## Rattus norvegicus Potassium channel tetramerization domain containing 16 (Kctd16)

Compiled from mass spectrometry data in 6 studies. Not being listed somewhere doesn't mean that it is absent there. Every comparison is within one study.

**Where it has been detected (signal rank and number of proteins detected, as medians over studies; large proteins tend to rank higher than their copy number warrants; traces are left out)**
- frontal cortex  no. 720 of 4800 (1 study)
- spinal cord  no. 1900 of 6700 (2 studies, 600 to 3300)
- cerebellum molecular layer  no. 1900 of 5100 (1 study)
- bone marrow mesenchymal stromal cells  no. 2400 of 7300 (1 study)
- cerebellar white matter  no. 2400 of 4900 (1 study)
- INS-1E cells  no. 4300 of 10000 (1 study)

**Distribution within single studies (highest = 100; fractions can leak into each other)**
- fractions of INS-1E cells: cytoplasm 100, nucleus 93, whole 61, membranes 47

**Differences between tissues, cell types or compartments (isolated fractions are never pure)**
- membrane fraction vs total lysate — Rattus norvegicus INS-1E cells — 1.5× lower (n=3)